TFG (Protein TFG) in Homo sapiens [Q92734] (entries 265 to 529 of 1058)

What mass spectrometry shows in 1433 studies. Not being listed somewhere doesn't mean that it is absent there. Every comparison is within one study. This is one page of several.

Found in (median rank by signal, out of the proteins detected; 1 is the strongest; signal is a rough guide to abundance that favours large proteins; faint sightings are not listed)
- WPMY-1 cells | rank 760 of 3100 (1 study)
- H1299 cells | rank 1200 of 7300 (3 studies, 370 to 1500)
- tumor interstitial fluid | rank 650 of 2200 (1 study)
- brown adipocytes | rank 760 of 3100 (1 study)
- ECRF24 cells | rank 790 of 3300 (1 study)
- skin | rank 810 of 3400 (10 studies, middle half 740 to 1100)
- Caco-2 cells (Homo sapiens with Severe acute respiratory syndrome coronavirus 2) | rank 980 of 5100 (4 studies, 740 to 1300)
- SK-OV-3 cells | rank 860 of 3900 (5 studies, 490 to 1800)
- HFF-1 cells | rank 950 of 4700 (4 studies, 760 to 1200)
- HEK293T cells | rank 1000 of 5300 (46 studies, middle half 790 to 1400)
- cardiac fibroblasts | rank 780 of 3200 (2 studies, 670 to 900)
- PC-3 and PC-3M cells | rank 710 of 2600 (1 study)
- pheochromocytoma cells | rank 840 of 3600 (1 study)
- glioblastoma tumor | rank 790 of 3100 (1 study)
- A549 cells (Homo sapiens with Influenza B virus) | rank 1000 of 5300 (1 study)
- NB1 cells | rank 1300 of 8300 (2 studies, 1200 to 1300)
- urothelial tumor cells | rank 860 of 3700 (1 study)
- JHOC-5 cells | rank 1200 of 6900 (2 studies, 520 to 1800)
- U2OS cells | rank 1000 of 5200 (18 studies, middle half 730 to 1200)
- RERF-LC-KJ cells | rank 800 of 3300 (1 study)
- adipose tissue mast cells | rank 770 of 3000 (1 study)
- QBI-293 cells | rank 1200 of 7000 (1 study)
- pluripotent stem cell-derived neurons | rank 900 of 4100 (1 study)
- SK-N-BE(2) cells | rank 1100 of 6600 (2 studies, 840 to 1500)
- cerebral organoids | rank 1000 of 5400 (9 studies, middle half 990 to 1400)
- skeletal muscle myotubes | rank 830 of 3400 (2 studies, 800 to 850)
- granulosa cells | rank 900 of 4000 (4 studies, 370 to 1100)
- dermal lymphatic endothelial cells | rank 970 of 4600 (1 study)
- limbal epithelial stem cells | rank 910 of 4100 (1 study)
- A549 cells (Homo sapiens with Influenza A virus) | rank 1200 of 7100 (4 studies, 400 to 3100)
- 786-O cells | rank 660 of 2200 (1 study)
- hepatocyte-like cells | rank 820 of 3300 (1 study)
- A549-ACE2 cells (Homo sapiens with Severe acute respiratory syndrome coronavirus 2) | rank 1100 of 5700 (3 studies, 770 to 1100)
- liver spheroids | rank 870 of 3700 (2 studies, 740 to 1000)
- colorectal adenoma | rank 1000 of 5200 (2 studies, 980 to 1100)
- cultured cancer cells | rank 1300 of 8300 (1 study)
- ARPE-19 cells | rank 1200 of 6600 (2 studies, 610 to 1700)
- Expi293F cells | rank 840 of 3400 (1 study)
- SNU-C5 cells (Homo sapiens with Escherichia coli) | rank 1400 of 9100 (1 study)
- white matter | rank 800 of 3100 (4 studies, 440 to 1000)
- cardiac organoids | rank 1000 of 5200 (2 studies, 930 to 1200)
- A549-ACE2 cells (Homo sapiens with Severe acute respiratory syndrome-related coronavirus) | rank 1100 of 5700 (1 study)
- cerebellar cortex | rank 560 of 1500 (1 study)
- HUVEC | rank 1200 of 6300 (6 studies, 650 to 1400)
- brain endothelial cells | rank 1300 of 8500 (1 study)
- WM239A cells | rank 1200 of 7200 (1 study)
- mesenchymal stem cells | rank 1000 of 4800 (4 studies, 680 to 1200)
- stem cell-derived cerebral organoids | rank 1100 of 5600 (1 study)
- MDA-MB-231 cells | rank 940 of 4200 (39 studies, middle half 730 to 1300)
- NCI-H929 cells | rank 1400 of 8500 (1 study)
- KMS-34 cells | rank 1000 of 4700 (1 study)
- SW620 cells | rank 1200 of 6700 (4 studies, 1100 to 1800)
- SNU-C5 cells | rank 1300 of 8000 (1 study)
- Mast97 cells | rank 1400 of 8700 (1 study)
- AGS cells | rank 1100 of 5300 (3 studies, 1000 to 1200)
- intestinal epithelial cell monolayers | rank 1100 of 5500 (1 study)
- LS174T cells | rank 1000 of 4700 (2 studies)
- mesangial cells | rank 1200 of 6800 (1 study)
- breast tumor | rank 900 of 3700 (8 studies, middle half 670 to 1200)
- GSC456 glioblastoma stem cells | rank 1200 of 7000 (1 study)
- MCF-7 cells | rank 990 of 4400 (34 studies, middle half 740 to 1300)
- teratoma | rank 870 of 3400 (1 study)
- placenta barrier model | rank 1300 of 7000 (1 study)
- cancer-associated fibroblasts | rank 1200 of 6700 (2 studies)
- skull | rank 970 of 4200 (2 studies, 830 to 1100)
- endometrial stromal cells | rank 530 of 1300 (1 study)
- aortic endothelial cells | rank 1200 of 6100 (2 studies, 980 to 1400)
- PSN1 cells | rank 1400 of 8900 (1 study)
- MelJuSo cells | rank 1100 of 5000 (2 studies, 780 to 1300)
- iPSC-derived myoblasts | rank 1100 of 5700 (1 study)
- hTERT RPE-1 cells | rank 1300 of 7100 (3 studies, 610 to 2500)
- epithelial cells | rank 810 of 2900 (1 study)
- T47D cells | rank 990 of 4300 (8 studies, middle half 660 to 1300)
- anterior lens capsule | rank 1100 of 5500 (1 study)
- Caki-2 cells | rank 870 of 3300 (1 study)
- iPSC-derived podocytes | rank 890 of 3400 (1 study)
- LS1034 cells | rank 1300 of 7900 (1 study)
- mature monocyte-derived dendritic cells (Homo sapiens with human herpesvirus 1) | rank 930 of 3800 (1 study)
- nasal secretions | rank 570 of 1400 (1 study)
- HFFF2 cells (Homo sapiens with Human betaherpesvirus 5) | rank 1300 of 6800 (1 study)
- hepatocytes | rank 910 of 3500 (7 studies, 790 to 1200)
- ACHN cells | rank 900 of 3400 (1 study)
- iPSC-derived cardiomyocyte differentiation culture | rank 1000 of 4400 (1 study)
- ileum | rank 920 of 3500 (1 study)
- Huh7 cells (Homo sapiens with Zika virus) | rank 660 of 1800 (1 study)
- medulloblastoma | rank 1400 of 7700 (2 studies, 900 to 1800)
- A549-ACE2 cells | rank 1200 of 5700 (3 studies, 810 to 1300)
- pancreatic duct-like organoids | rank 1100 of 5200 (2 studies, 1000 to 1200)
- OECM-1 cells | rank 1300 of 6700 (1 study)
- RPE1 cells | rank 960 of 3800 (4 studies, 720 to 1400)
- podocytes | rank 770 of 2400 (1 study)
- bone marrow mesenchymal progenitor cells | rank 910 of 3500 (1 study)
- amnion | rank 720 of 2100 (1 study)
- H1944 cells | rank 800 of 2700 (1 study)
- OPM-2 cells | rank 1400 of 8100 (1 study)
- SW48 cells | rank 910 of 3400 (1 study)
- synovial membrane | rank 1300 of 7000 (1 study)
- SK-MEL-28 cells | rank 1300 of 7000 (2 studies, 1200 to 1400)
- OKF6/TERT1 cells | rank 1000 of 4100 (1 study)
- gastric tumor tissue immune cells | rank 630 of 1600 (1 study)
- glomeruli | rank 990 of 4000 (2 studies, 800 to 1200)
- bronchoalveolar lavage fluid | rank 670 of 1800 (1 study)
- MD55A3 cells | rank 1400 of 7700 (1 study)
- CHME3 cells | rank 960 of 3800 (1 study)
- gastric cancer cell lines | rank 1400 of 7500 (1 study)
- BT-549 cells | rank 1200 of 5900 (4 studies, 420 to 1600)
- alveolar type 2 epithelial cells | rank 800 of 2600 (1 study)
- RCC4 cells | rank 1300 of 6300 (1 study)
- neural stem cell spheroids | rank 810 of 2600 (1 study)
- iPSC-derived endothelial cells | rank 1300 of 6700 (1 study)
- K562 cells | rank 1200 of 5900 (23 studies, middle half 920 to 1500)
- SiHa cells (Homo sapiens with Human papillomavirus type 16) | rank 990 of 3900 (1 study)
- HaCaT cells | rank 1000 of 3900 (7 studies, 610 to 1500)
- lung endothelial cells | rank 1500 of 8500 (1 study)
- H460 cells | rank 1100 of 4800 (2 studies, 770 to 1400)
- premotor cortex | rank 970 of 3700 (1 study)
- HFE cells | rank 650 of 1700 (1 study)
- tumor | rank 1300 of 6200 (1 study)
- enteroids | rank 1300 of 6300 (1 study)
- HPDE cells | rank 810 of 2500 (1 study)
- umbilical vein endothelial cells | rank 1200 of 5400 (5 studies, 640 to 1900)
- DKFZ-BT40 cells | rank 1200 of 5600 (1 study)
- MAST109 cells | rank 1500 of 8700 (1 study)
- C-28/I2 cells | rank 1000 of 3800 (1 study)
- HEK293 cells | rank 1200 of 5900 (49 studies, middle half 830 to 1800)
- AMO-1 cells | rank 1200 of 5300 (1 study)
- pancreatic tumor stroma | rank 710 of 1900 (1 study)
- platelets | rank 900 of 3100 (7 studies, 570 to 1300)
- SH-SY5Y cells | rank 1400 of 7100 (16 studies, middle half 1000 to 1600)
- mitral valve | rank 880 of 3000 (1 study)
- coronary artery endothelial cells | rank 1000 of 3900 (4 studies, 730 to 1400)
- MKN cells | rank 770 of 2200 (1 study)
- JSQ-3 cells | rank 930 of 3300 (1 study)
- cortical organoids | rank 1100 of 4900 (4 studies, 550 to 1800)
- MCF10A cells | rank 1100 of 4500 (10 studies, middle half 880 to 1400)
- kidney endothelial cells | rank 1500 of 8500 (1 study)
- brain microvascular endothelial cells | rank 1200 of 4900 (5 studies, 550 to 1400)
- fibroblasts (Homo sapiens with Murine respirovirus) | rank 1400 of 7300 (1 study)
- mobilized peripheral blood CD34+ cells | rank 1500 of 8300 (1 study)
- hepatic progenitor cells | rank 960 of 3400 (1 study)
- bone marrow mesenchymal stem cells | rank 1000 of 4000 (3 studies, 990 to 1800)
- lung | rank 940 of 3200 (10 studies, middle half 740 to 1200)
- BT-474 cells | rank 1300 of 5800 (4 studies, 890 to 3800)
- monocyte-derived mature dendritic cells (Homo sapiens with Human alphaherpesvirus 2) | rank 1000 of 3900 (1 study)
- Patu-T cells | rank 880 of 2800 (1 study)
- left ventricle | rank 1200 of 5000 (5 studies, 1000 to 1400)
- olfactory neuroepithelial cells | rank 910 of 2900 (1 study)
- mature monocyte-derived dendritic cells (Homo sapiens with human herpesvirus 2) | rank 1000 of 3800 (1 study)
- A549 cells (Homo sapiens with Severe acute respiratory syndrome coronavirus 2) | rank 1100 of 4100 (4 studies, 590 to 1200)
- MCF7-TR cells | rank 940 of 3100 (1 study)
- THP-1 macrophages (Homo sapiens with Vaccinia virus) | rank 1400 of 7200 (1 study)
- pluripotent stem cells | rank 1300 of 5600 (1 study)
- ovarian carcinoma | rank 1100 of 4400 (1 study)
- HPAC cells | rank 830 of 2400 (3 studies, 790 to 1300)
- COR-L24 cells | rank 1600 of 8500 (1 study)
- pancreatic ductal adenocarcinoma xenograft (Homo sapiens with Mus musculus) | rank 900 of 2800 (1 study)
- differentiated neural progenitor cells | rank 1300 of 5900 (1 study)
- Huh7 cells (Homo sapiens with Dengue virus) | rank 730 of 1800 (1 study)
- MV4-11 cells | rank 1400 of 6300 (6 studies, 1100 to 1700)
- lung adenocarcinoma cells | rank 1300 of 5600 (3 studies, 360 to 3300)
- astrocytes (Homo sapiens with Severe acute respiratory syndrome coronavirus 2) | rank 1300 of 5600 (1 study)
- reticulocytes | rank 580 of 1200 (1 study)
- UMRC-2 cells | rank 840 of 2400 (1 study)
- CFPAC-1 cells | rank 800 of 2200 (2 studies, 640 to 960)
- chorionic villus | rank 440 of 680 (1 study)
- small intestine epithelium | rank 510 of 890 (1 study)
- NCI-H1650 cells | rank 990 of 3300 (1 study)
- hCMEC/D3 cells | rank 1300 of 5500 (2 studies, 540 to 2000)
- kidney tubulointerstitium | rank 1400 of 6800 (1 study)
- paraganglioma | rank 1000 of 3500 (1 study)
- KCNR cells | rank 1600 of 8700 (1 study)
- Huh1 cells | rank 1300 of 5900 (2 studies, 780 to 1900)
- HaCaT cells (Homo sapiens with Human alphaherpesvirus 1) | rank 1300 of 5800 (1 study)
- hippocampus | rank 1100 of 4100 (4 studies, 870 to 2200)
- mural thrombus | rank 720 of 1700 (1 study)
- olfactory mucosa | rank 1000 of 3300 (1 study)
- Ramos cells | rank 1300 of 5500 (4 studies, 1100 to 2200)
- DLD-1 cells | rank 1100 of 4200 (8 studies, middle half 910 to 1200)
- cerebellum | rank 1100 of 3700 (5 studies, 720 to 1800)
- uterine fluid | rank 860 of 2400 (1 study)
- germinal vesicle oocytes | rank 1400 of 6000 (1 study)
- tear fluid | rank 970 of 3100 (4 studies, 590 to 1300)
- low-grade serous ovarian carcinoma cell lines | rank 1300 of 5500 (1 study)
- foreskin fibroblasts | rank 960 of 3000 (3 studies, 710 to 1100)
- NALM-6 cells | rank 1600 of 8100 (1 study)
- monocyte-derived mature dendritic cells (Homo sapiens with Human alphaherpesvirus 1) | rank 1100 of 3900 (1 study)
- 451Lu cells | rank 1100 of 4000 (1 study)
- induced neurons | rank 1400 of 5900 (5 studies, 920 to 2700)
- red blood cells | rank 510 of 840 (1 study)
- THP-1 macrophages | rank 1200 of 4800 (9 studies, middle half 1100 to 1500)
- iPSC-derived cardiomyocytes | rank 1200 of 4600 (8 studies, middle half 910 to 1700)
- SET-2 cells | rank 1400 of 5900 (1 study)
- peripheral blood leukocytes | rank 1100 of 4100 (1 study)
- pelvis | rank 1300 of 5400 (1 study)
- MIA PaCa-2 cells | rank 1300 of 5200 (12 studies, middle half 860 to 1500)
- colon | rank 1200 of 4400 (6 studies, 910 to 1600)
- HepG2 cells | rank 1400 of 6000 (20 studies, middle half 1100 to 1800)
- LUHMES cells | rank 1200 of 4700 (2 studies, 1000 to 1400)
- prefrontal cortex | rank 720 of 1600 (3 studies, 450 to 1500)
- HPAF-II cells | rank 930 of 2700 (3 studies, 610 to 2000)
- microglia | rank 1500 of 7200 (1 study)
- SUIT-2.028 cells | rank 750 of 1700 (1 study)
- HEL92.1.7 cells | rank 1400 of 5800 (1 study)
- RPTEC/TERT1 cells | rank 1000 of 3300 (2 studies, 850 to 1200)
- WM-266-4 cells | rank 900 of 2500 (1 study)
- prostate tumor orthograft (Homo sapiens with Mus musculus) | rank 930 of 2700 (1 study)
- LN-229 cells | rank 970 of 2900 (1 study)
- adrenal gland | rank 1400 of 6300 (3 studies, 1200 to 2700)
- IMR-32 cells | rank 1000 of 3200 (1 study)
- MUTZ-3 cells | rank 1200 of 4200 (1 study)
- HCCLM3 cells | rank 1400 of 5800 (1 study)
- glioma stem cells | rank 1500 of 7000 (3 studies, 840 to 2000)
- HUVEC-CS cells | rank 1400 of 5900 (1 study)
- H292 cells | rank 750 of 1700 (1 study)
- RPMI-8226 cells | rank 1400 of 6200 (2 studies, 1100 to 1800)
- Jurkat cells | rank 1400 of 6200 (17 studies, middle half 1200 to 2000)
- mature monocyte-derived dendritic cells | rank 1100 of 3800 (1 study)
- EGI-1 cells | rank 1400 of 5800 (1 study)
- RS4;11 cells | rank 1400 of 5800 (1 study)
- meninges | rank 970 of 2800 (2 studies, 820 to 1100)
- colon organoids | rank 1100 of 3300 (3 studies, 440 to 1600)
- ovarian clear cell carcinoma cells | rank 1400 of 6100 (1 study)
- cortical plate | rank 940 of 2600 (1 study)
- kidney | rank 1000 of 3000 (9 studies, middle half 720 to 1200)
- AsPC-1 cells | rank 1200 of 4000 (3 studies, 990 to 1300)
- SK-N-BE(2)-C cells | rank 1300 of 4700 (1 study)
- THP-1 cells | rank 1200 of 4400 (17 studies, middle half 940 to 1500)
- iPSC-derived retinal pigment epithelium | rank 1600 of 7600 (1 study)
- SK-N-BE(2) cells (Homo sapiens with Human alphaherpesvirus 3) | rank 1400 of 5600 (1 study)
- NT2-D1 cells | rank 1300 of 4800 (1 study)
- Hs 578T cells | rank 1400 of 5600 (2 studies)
- Ishikawa cells | rank 1400 of 5400 (2 studies, 880 to 1900)
- HEK293A cells | rank 1200 of 4400 (1 study)
- OCI cells | rank 1000 of 2900 (1 study)
- upper respiratory tract swabs (Homo sapiens with Severe acute respiratory syndrome coronavirus 2) | rank 650 of 1200 (1 study)
- aortic smooth muscle cells | rank 1400 of 5300 (1 study)
- high-grade glioma | rank 1100 of 3500 (2 studies, 990 to 1200)
- fibroblastic foci | rank 980 of 2700 (1 study)
- induced pluripotent stem cells | rank 1600 of 7200 (19 studies, middle half 1300 to 2300)
- olfactory bulb | rank 1000 of 3000 (2 studies, 920 to 1200)
- LOUCY cells | rank 1200 of 3600 (1 study)
- ALL-SIL cells | rank 1100 of 3300 (1 study)
- gingiva | rank 720 of 1400 (1 study)
- SK-N-SH cells (Homo sapiens with Severe acute respiratory syndrome coronavirus 2) | rank 1300 of 4600 (1 study)
- THP-1 cells (Homo sapiens with Semliki Forest virus) | rank 1300 of 4900 (1 study)
- MEG-01 cells | rank 1600 of 7300 (2 studies)
- H4 cells | rank 1400 of 5100 (1 study)
- BT12 cells | rank 930 of 2400 (1 study)
- left ventricle myocardium | rank 990 of 2700 (1 study)
- HD-MB03 cells | rank 1300 of 4300 (2 studies, 1100 to 1400)
- cancer cell lines | rank 1600 of 6900 (2 studies, 1300 to 1900)
- monocyte-derived mature dendritic cells | rank 1200 of 3900 (1 study)
- dermis | rank 970 of 2500 (2 studies, 840 to 1100)
- HT-1080 cells | rank 1400 of 5000 (5 studies, 790 to 1400)
- skeletal muscle fibers | rank 1100 of 3200 (1 study)
- brain | rank 1300 of 4700 (5 studies, 660 to 2100)
- H1975 cells | rank 1100 of 3000 (1 study)
- retina | rank 1200 of 4100 (2 studies)
- urothelial tumoroids | rank 1200 of 3800 (1 study)
- embryonic stem cells | rank 1700 of 7200 (5 studies, 1300 to 3100)
- embryoid bodies | rank 1700 of 7200 (1 study)
- BJ fibroblasts | rank 980 of 2500 (1 study)
- ABC-1 cells | rank 1100 of 3300 (1 study)
- thyroid | rank 870 of 1900 (2 studies, 690 to 1000)
- colorectal tumor | rank 1300 of 4000 (5 studies, 710 to 1800)